# Daphnia magna APZ42_023673 NADH dehydrogenase 1 alpha subcomplex subunit

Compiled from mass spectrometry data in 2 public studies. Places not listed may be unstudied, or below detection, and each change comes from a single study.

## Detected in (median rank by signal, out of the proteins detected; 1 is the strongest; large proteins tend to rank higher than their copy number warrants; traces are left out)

* whole organism; rank 570 of 2300 (1 study)
* gut; rank 1500 of 5000 (1 study)
* whole body; rank 1600 of 4400 (1 study)